2-nitropropane dioxygenase (BCAL1830), Burkholderia cenocepacia

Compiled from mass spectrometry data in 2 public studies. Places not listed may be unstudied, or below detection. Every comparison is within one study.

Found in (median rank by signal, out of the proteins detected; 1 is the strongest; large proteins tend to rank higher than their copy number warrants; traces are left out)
- cultured cells: rank 1000 of 2200 (2 studies)

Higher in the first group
- pglL deletion vs wild type [Burkholderia cenocepacia K56-2 whole cells grown in LB]: 1.8× (n=5)
- OGC deletion vs wild type [Burkholderia cenocepacia K56-2 whole cells grown in LB]: 2.2× (n=5)
- pglL and OGC double deletion vs wild type [Burkholderia cenocepacia K56-2 whole cells grown in LB]: 2× (n=5)